# Homoserine kinase (VIT_11s0037g00340) in Vitis vinifera

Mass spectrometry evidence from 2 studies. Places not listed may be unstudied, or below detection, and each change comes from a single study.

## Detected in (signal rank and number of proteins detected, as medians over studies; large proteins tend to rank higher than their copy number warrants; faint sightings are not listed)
* leaf (Vitis vinifera with Grapevine red blotch virus) [rank 1000 of 3000 (1 study)]
* leaf [rank 1000 of 2900 (1 study)]
* young leaf [rank 1100 of 2400 (1 study)]
* young leaf (Vitis vinifera with Grapevine red blotch virus) [rank 1200 of 2400 (1 study)]
* leaf petiole (Vitis vinifera with Grapevine red blotch virus) [rank 2100 of 4000 (1 study)]
* leaf petiole [rank 2400 of 3900 (1 study)]

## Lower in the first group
* veraison vs pre-veraison — berry mesocarp of Niagara Rosada grapevine — 1.8-fold (n=3)
* post-veraison vs pre-veraison — berry mesocarp of Niagara Rosada grapevine — 1.7-fold (n=3)